S100 calcium-binding protein U (s100u) in Danio rerio

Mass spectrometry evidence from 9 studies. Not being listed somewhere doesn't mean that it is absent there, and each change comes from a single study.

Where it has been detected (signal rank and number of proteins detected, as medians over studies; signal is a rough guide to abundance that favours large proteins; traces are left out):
atrium; #840 of 5300 (1 study)
heart atrium; #340 of 830 (1 study)
ventricle; #1100 of 5000 (1 study)
gastrointestinal tract; #860 of 1700 (1 study)
larval trunk; #1700 of 5700 (1 study)
liver; #1700 of 5200 (1 study)
sperm; #1700 of 4700 (1 study)
PAC2 cells; #2100 of 6400 (1 study)
eye; #1500 of 2700 (1 study)

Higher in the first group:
ttnaΔ9/Δ9 vs wild type — atria of adult zebrafish hearts — 1.6× (n=3)
day 28 (late stationary phase) vs day 4 (early exponential phase) — zebrafish PAC2 embryonic cell line cultured cells — 2.4× (n=3)

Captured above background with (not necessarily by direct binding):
AHA-labeled (4 mM, 48 h) vs unlabeled control — BONCAT (DBCO-agarose click) pull-downs from whole zebrafish larvae — 8.3× (n=3)